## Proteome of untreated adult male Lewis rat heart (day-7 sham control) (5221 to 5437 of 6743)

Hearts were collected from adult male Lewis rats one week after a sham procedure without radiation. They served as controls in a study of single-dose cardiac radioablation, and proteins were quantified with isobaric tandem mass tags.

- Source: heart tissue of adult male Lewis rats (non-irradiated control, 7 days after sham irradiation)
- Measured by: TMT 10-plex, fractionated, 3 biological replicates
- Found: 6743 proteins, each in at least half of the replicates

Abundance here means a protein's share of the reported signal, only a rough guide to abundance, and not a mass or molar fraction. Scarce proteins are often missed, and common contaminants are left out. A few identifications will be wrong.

Gene	Protein id	Protein name	Share (ppm)
A0A0G2JZV7	A0A0G2JZV7	Uncharacterized protein	10
Pxmp4	P59382	Peroxisomal membrane protein 4	10
Oasl	G3V645	2'-5'-oligoadenylate synthase-like protein 1	10
Rwdd4	Q569B7	RWD domain-containing protein 4	10
Slc2a1	P11167	Solute carrier family 2, facilitated glucose transporter member 1	10
Ptpn14	A0A0G2K2N0	Tyrosine-protein phosphatase non-receptor type	10
Selenok	P59798	Selenoprotein K	10
Wdr43	G3V920	WD repeat-containing protein 43	10
AC110981.1	F1M2N4	glyceraldehyde-3-phosphate dehydrogenase (phosphorylating)	10
Adi1	Q562C9	Acireductone dioxygenase	10
LOC100174910	G3V7R5	Glutaredoxin-like protein	10
Lsmem1	D3ZU79	Leucine-rich single-pass membrane protein 1	10
Phlda1	F1LNT5	Pleckstrin homology-like domain family A member 1	10
Rhbdf2	F1LWZ3	Inactive rhomboid protein	10
Gnai1	P10824	Guanine nucleotide-binding protein G(i) subunit alpha-1	10
Rab30	A0A0G2JTT4	RAB30, member RAS oncogene family	10
Pfdn4	M0R5N4	Prefoldin subunit 4	10
Wrnip1	R9PXV8	ATPase WRNIP1	10
Cops7b	D3ZU52	COP9 (Constitutive photomorphogenic) homolog, subunit 7b (Arabidopsis thaliana) (Predicted), isoform CRA_b	10
Tor1a	Q68G38	Torsin-1A	10
Gmfg	Q80T18	Glia maturation factor gamma	10
Phf11	M0RB46	PHD finger protein 11	10
RGD1308428	F1M037	Similar to RIKEN cDNA 4931406P16	10
Tyw5	D3ZY75	tRNA-yW synthesizing protein 5	10
Utp3	Q6AXX4	Something about silencing protein 10	10
Ppl	D4A5T8	Periplakin	10
CDKAL1	K9N0M9	CDK5 regulatory subunit associated protein 1-like 1	10
Polrmt	D3ZYB6	DNA-directed RNA polymerase	10
Mxra8	A0A0G2KB26	Limitrin, isoform CRA_b	10
Llgl1	G3V6I1	Lethal(2) giant larvae protein homolog 1	10
Grip2	Q9WTW1	Glutamate receptor-interacting protein 2	10
Fam171a1	D4A7Y4	Family with sequence similarity 171, member A1	10
Cxxc1	A1A5S2	CXXC finger 1 (PHD domain)	10
Rps6kb1	P67999	Ribosomal protein S6 kinase beta-1	10
Cnn1	Q08290	Calponin-1	10
Chmp7	D4A7H9	CHMP family, member 7 (Predicted), isoform CRA_a	10
Man1b1	B2GUY0	Endoplasmic reticulum mannosyl-oligosaccharide 1,2-alpha-mannosidase	10
Ints1	F1M8D7	Integrator complex subunit 1	10
Manbal	Q5BJY8	Mannosidase beta-like	10
Selenoh	A0A0G2K8K5	Selenoprotein H	10
Cpsf2	D3Z9E6	Cleavage and polyadenylation specificity factor subunit 2	10
Thumpd3	D3ZSV7	Similar to THUMP domain containing 3 (Predicted), isoform CRA_a	10
Htra3	D3ZA76	Serine protease HTRA3	10
Phc3	D3ZS50	Polyhomeotic homolog 3	10
Lsm14b	A0A0G2JZY0	LSM family member 14B	10
Lsm14a	A0A0G2JUK2	LSM14A mRNA-processing body assembly factor	10
Dnal4	Q5PPH7	Dynein light chain	10
Dnase2	Q9QZK8	Deoxyribonuclease-2-alpha	10
Tyw1	B5DF48	Radical S-adenosyl methionine and flavodoxin domains 1 (Predicted), isoform CRA_a	10
Il16	D4A4I9	Pro-interleukin-16	10
Vasn	D3ZAE6	Vasorin	10
Necap2	Q6P756	Adaptin ear-binding coat-associated protein 2	10
Commd10	Q68FS9	COMM domain containing 10, isoform CRA_a	10
Vps9d1	B2RYG3	RGD1565149 protein	10
Smim13	D3ZR35	Small integral membrane protein 13	9.9
Wdr3	D4A106	WD repeat domain 3	9.9
Naaa	Q5KTC7	N-acylethanolamine-hydrolyzing acid amidase	9.9
Cep43	Q4V7C1	Centrosomal protein 43	9.9
Itga3	D3ZCG9	Integrin alpha 3 variant A	9.9
Cfhr2	F1LWS4	Complement factor H-related 2	9.9
Snx8	D3ZUJ9	Sorting nexin 8	9.9
Znf260	Q62981	Zinc finger protein 260	9.9
Fkbp10	Q5U2V1	Peptidylprolyl isomerase	9.9
Spp2	A0A0G2K9X1	Secreted phosphoprotein 24	9.9
Nfyb	P63140	Nuclear transcription factor Y subunit beta	9.9
Dtymk	D3ZUJ5	Deoxythymidylate kinase	9.9
Cdan1	D4A1U4	Codanin 1	9.9
Ppp4r1	F1LRK9	Serine/threonine-protein phosphatase 4 regulatory subunit 1	9.9
Cdk2	Q6P751	Cyclin-dependent kinase 2	9.9
Phykpl	B0BNC4	5-phosphohydroxy-L-lysine phospho-lyase	9.9
Rab28	P51158	Ras-related protein Rab-28	9.8
Zfp800	D3ZPQ4	Zinc finger protein 800	9.8
Tyw3	D3ZHR8	tRNA-yW synthesizing protein 3 homolog	9.8
Spg11	A0A0G2JZP7	SPG11, spatacsin vesicle-trafficking-associated	9.8
Rbbp9	O88350	Serine hydrolase RBBP9	9.8
Pex12	O88177	Peroxisome assembly protein 12	9.8
Efemp2	A0A0G2K2R5	EGF-containing fibulin extracellular matrix protein 2	9.8
Gvin1	A0A0G2JTA4	GTPase, very large interferon-inducible 1	9.8
Kat8	Q5XI06	Histone acetyltransferase KAT8	9.8
Adprm	Q5M886	Manganese-dependent ADP-ribose/CDP-alcohol diphosphatase	9.8
Ccdc102a	D3ZSR7	Coiled-coil domain-containing 102A	9.7
Unc119	Q62885	Protein unc-119 homolog A	9.7
Trmt1	A0A140UHW6	tRNA (guanine(26)-N(2))-dimethyltransferase	9.7
Ppp1cc	P63088	Serine/threonine-protein phosphatase PP1-gamma catalytic subunit	9.7
Rragd	B2RZ38	Ras-related GTP binding D (Predicted), isoform CRA_b	9.7
LOC100911365	D3ZVI9	Parkinson disease 7 domain containing 1 (Predicted), isoform CRA_a	9.7
Cdk6	F1MA87	Cyclin-dependent kinase 6	9.7
Vamp5	Q9Z2J5	Vesicle-associated membrane protein 5	9.7
LOC100911104	Q63318	Ly6-C antigen	9.7
Nsrp1	Q4FZU3	Nuclear speckle splicing regulatory protein 1	9.7
LOC120097805	Q62700	p58	9.7
Itga2	A0A0G2K470	Integrin subunit alpha 2	9.6
Ltv1	Q68FR7	Protein LTV1 homolog	9.6
Traf3	D3Z9G0	Tnf receptor-associated factor 3	9.6
Pafah2	P83006	Platelet-activating factor acetylhydrolase 2, cytoplasmic	9.6
Ppp4r3b	D3ZCR4	Protein phosphatase 4, regulatory subunit 3B	9.6
B3SVE5	B3SVE5	Neuroprotective protein 8	9.6
Sulf2	Q3L472	Extracellular sulfatase	9.6
Mbd1	Q66HB8	Methyl-CpG-binding domain protein 1	9.6
Kdelc1	B5DFA5	KDEL (Lys-Asp-Glu-Leu) containing 1, isoform CRA_a	9.6
Srp72	Q32PZ7	Srp72 protein	9.6
Rrp9	B0BND5	RNA, U3 small nucleolar interacting protein 2 (Predicted), isoform CRA_a	9.6
Apba3	O70248	Amyloid-beta A4 precursor protein-binding family A member 3	9.6
Tubal3	F1LUM5	Tubulin alpha chain	9.5
Ascc2	D3ZPJ9	Activating signal cointegrator 1 complex subunit 2	9.5
Ints4	D3ZZQ6	Integrator complex subunit 4	9.5
Ergic2	A0A0G2JYN4	ERGIC and golgi 2	9.5
Ap4e1	D3ZX21	AP-4 complex subunit epsilon	9.5
Vamp1	Q63666	Vesicle-associated membrane protein 1	9.5
Tmem167b	D3ZSX4	Protein kish	9.5
Rrp15	Q5M947	RRP15-like protein	9.5
Tmed3	Q6AY25	Transmembrane emp24 domain-containing protein 3	9.5
Rab29	Q66HQ8	Rab7l1 protein	9.5
Srek1	G3V9I9	Splicing regulatory glutamine/lysine-rich protein 1	9.5
Akap8l	A0A0G2K0P0	A-kinase-anchoring protein 8-like	9.4
Mrpl33	D4ABL7	Brain and reproductive organ-expressed protein, isoform CRA_c	9.4
Copz2	D4ADP9	Coatomer protein complex, subunit zeta 2	9.4
Dnph1	O35820	5-hydroxymethyl-dUMP N-hydrolase	9.4
Ccdc173	F1MAP6	Coiled-coil domain-containing 173	9.4
Fam160b1	D4A3I5	Family with sequence similarity 160, member B1	9.4
Zfp91	F1MAJ8	Zinc finger protein 91	9.4
Acp2	P20611	Lysosomal acid phosphatase	9.4
Bmi1	B4F7B6	BMI1 proto-oncogene, polycomb ring finger	9.4
Taf10	B4F7B2	Transcription initiation factor TFIID subunit 10	9.4
Ifih1	B5DEI3	Ifih1 protein	9.4
Bax	Q9JKL3	Apoptosis regulator BAX	9.4
Ifit1bl	A0A096MJ38	Interferon-induced protein with tetratricopeptide repeats 1B-like	9.4
Bysl	Q80WL2	Bystin	9.4
Exosc8	A0A0G2K5A0	Exosome component 8	9.4
Ap1s1	B5DFI3	AP complex subunit sigma	9.4
Rfc1	D3ZFT1	Replication factor C subunit 1	9.4
Mnda	Q5U2R8	Interferon activated gene 204	9.4
Ppp2r1b	Q4QQT4	Serine/threonine-protein phosphatase 2A 65 kDa regulatory subunit A beta isoform	9.3
Wapl	D4ADT3	WAPL cohesin release factor	9.3
Rbm4	D4A1W5	RCG48334, isoform CRA_b	9.3
Jpt1	A0A059NZR0	HN1	9.3
Pelp1	Q56B11	Proline-, glutamic acid- and leucine-rich protein 1	9.3
Phip	F1M3B3	Pleckstrin homology domain-interacting protein	9.3
Ube2a	A0A0G2K8F7	Ubiquitin-conjugating enzyme E2A	9.3
Sigmar1	Q9R0C9	Sigma non-opioid intracellular receptor 1	9.3
Pes1	Q3B8N8	Pescadillo homolog	9.3
Ubtd1	Q68FV8	Ubiquitin domain-containing protein 1	9.3
Kcnj3	P63251	G protein-activated inward rectifier potassium channel 1	9.3
Pex13	D4A2Y9	Peroxisomal membrane protein PEX13	9.3
Htatip2	A0A0G2QC15	HIV-1 Tat interactive protein 2	9.3
Irgm2	J7P1Z1	Interferon-gamma-inducible GTPase Ifggd2 protein	9.2
Nr2f6	F1LP04	Nuclear receptor subfamily 2 group F member 6	9.2
Bmpr2	F1LQC5	Receptor protein serine/threonine kinase	9.2
Khdrbs3	F1LMN8	KH domain-containing, RNA-binding, signal transduction-associated protein 3	9.2
Fmr1	A0A0G2JZV8	Synaptic functional regulator FMR1	9.2
Uxs1	Q5PQX0	UDP-glucuronic acid decarboxylase 1	9.2
Nelfb	D4ACV0	Negative elongation factor complex member B	9.2
Zc3hc1	B2RYM6	Zc3hc1 protein	9.2
Wtap	D3ZPY0	WT1-associated protein	9.2
Plcl2	F1M324	Phosphoinositide phospholipase C	9.2
Eipr1	F1LNX7	EARP-interacting protein	9.2
AABR07037995.1	F1M1C9	Phosphorylase b kinase regulatory subunit	9.2
Shc1	F1LN14	SHC-transforming protein 1	9.2
Esrra	Q5QJV7	Steroid hormone receptor ERR1	9.1
Lpcat1	Q1HAQ0	Lysophosphatidylcholine acyltransferase 1	9.1
Phf14	B2GUY7	Phf14 protein	9.1
Ccser2	D4A4E5	Coiled-coil serine-rich protein 2	9.1
Klhl23	D3ZLV9	Kelch-like 23 (Drosophila) (Predicted)	9.1
Chd1	A0A0G2K5T4	Chromodomain helicase DNA-binding protein 1	9.1
Cdkn1a	Q64315	Cyclin-dependent kinase inhibitor 1A	9.1
Plxna4	D3ZES7	Plexin A4	9.1
Kdr	O08775	Vascular endothelial growth factor receptor 2	9.1
Slc9a8	Q4L208	Sodium/hydrogen exchanger 8	9.1
Srpk1	Q4KLN3	SFRS protein kinase 1	9.1
Saraf	Q6AYN2	Store-operated calcium entry-associated regulatory factor	9
Map2k7	D3XAM6	Dual-specificity mitogen-activated protein kinase kinase 7	9
Dapk1	F1LNN8	Death-associated protein kinase 1	9
Cfp	B0BNN4	Complement factor properdin	9
Igfbp3	P15473	Insulin-like growth factor-binding protein 3	9
Pgm2l1	D3Z955	Phosphoglucomutase 2-like 1	9
Lyve1	D3ZD19	Extracellular link domain-containing 1 (Predicted)	9
Cwc22	F1LY38	CWC22 spliceosome-associated protein homolog	9
Folr2	D4A4S5	Folate receptor 2 (Fetal) (Predicted), isoform CRA_a	8.9
Galnt18	A1A5P1	Polypeptide N-acetylgalactosaminyltransferase	8.9
Parp2	G3V749	Poly [ADP-ribose] polymerase	8.9
Tor1b	Q2M2S1	Torsin	8.9
Rab33b	F1LW77	RAB33B, member RAS oncogene family	8.9
Dcp1a	D4AE80	Decapping mRNA 1A	8.9
Stk11	D4AE59	Serine/threonine-protein kinase STK11	8.9
Serinc1	Q7TNK0	Serine incorporator 1	8.9
Dpysl5	Q9JHU0	Dihydropyrimidinase-related protein 5	8.8
Pde7b	Q8VIE3	Cyclic nucleotide phosphodiesterase 7B3	8.8
Prkrip1	B0BMS9	PRKR-interacting protein 1	8.8
Nifk	Q5RJM0	MKI67 FHA domain-interacting nucleolar phosphoprotein	8.8
Ercc3	Q4G005	General transcription and DNA repair factor IIH helicase/translocase subunit XPB	8.8
Pomgnt1	Q5XIN7	Protein O-linked-mannose beta-1,2-N-acetylglucosaminyltransferase 1	8.8
Fer	A0A140TAC4	Tyrosine-protein kinase	8.8
Uchl1	Q00981	Ubiquitin carboxyl-terminal hydrolase isozyme L1	8.8
Pex10	D3ZC81	Peroxisomal biogenesis factor 10	8.8
Mettl15	F7F172	Methyltransferase-like 15	8.8
Col4a5	F1LUN5	Collagen type IV alpha 5 chain	8.8
Glce	D3ZIK0	Glucuronic acid epimerase	8.8
Bbx	A1L1L0	BBX, HMG-box-containing	8.8
Hpdl	Q5XIH9	4-hydroxyphenylpyruvate dioxygenase-like protein	8.7
Pnpla4	D4A227	Patatin-like phospholipase domain-containing 4	8.7
Zmynd11	Q75QC5	BS69-gamma	8.7
Fam92a	D3ZP87	Family with sequence similarity 92 member A	8.7
Brd8	E9PTN1	Bromodomain-containing 8	8.7
A0A0G2K0N6	A0A0G2K0N6	Uncharacterized protein	8.7
Acy3	Q5M876	N-acyl-aromatic-L-amino acid amidohydrolase (carboxylate-forming)	8.7
Commd8	B0K015	COMM domain containing 8 (Predicted), isoform CRA_a	8.7
Irf2bp1	D4AAZ8	Interferon regulatory factor 2 binding protein 1 (Predicted)	8.7
P3h3	B5DFB0	Leprecan-like 2 (Predicted), isoform CRA_b	8.6
BA1	Q5UT87	MHC class II antigen	8.6
Alg2	G3V6U3	ALG2, alpha-1,3/1,6-mannosyltransferase	8.6
Acsl4	O35547	Long-chain-fatty-acid--CoA ligase 4	8.6
Pik3c2b	A0A0G2K1Q0	Phosphatidylinositol-4-phosphate 3-kinase, catalytic subunit type 2 beta	8.6
Ahdc1	D4A5R3	AT hook, DNA-binding motif,-containing 1	8.6
Atp6v1g1	B2GUV5	V-type proton ATPase subunit G	8.6
Ets1	P41156	Protein C-ets-1	8.6
Ctnnal1	D4A739	Catenin (Cadherin associated protein), alpha-like 1 (Predicted)	8.6
RGD1306556	A0A0G2JZ88	KIAA1671 homolog	8.6